## SRRM2 (Serine/arginine repetitive matrix 2) in Bos taurus

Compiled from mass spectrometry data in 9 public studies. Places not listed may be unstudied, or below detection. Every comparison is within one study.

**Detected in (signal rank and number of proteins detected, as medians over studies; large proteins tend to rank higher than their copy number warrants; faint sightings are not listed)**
  MDBK cells | rank 200 of 3100 (1 study)
  MDBK cells (Bos taurus with Caprine alphaherpesvirus 1) | rank 220 of 3100 (1 study)
  blastocyst | rank 790 of 2300 (1 study)
  testis | rank 1100 of 4400 (1 study)
  cumulus cells | rank 880 of 2100 (1 study)
  anterior pituitary | rank 1200 of 3800 (1 study)
  arcuate nucleus | rank 1700 of 4300 (1 study)
  granulosa cells | rank 2200 of 4100 (1 study)
  myoblasts | rank 2400 of 4800 (1 study)
  rumen epithelium | rank 2000 of 3000 (1 study)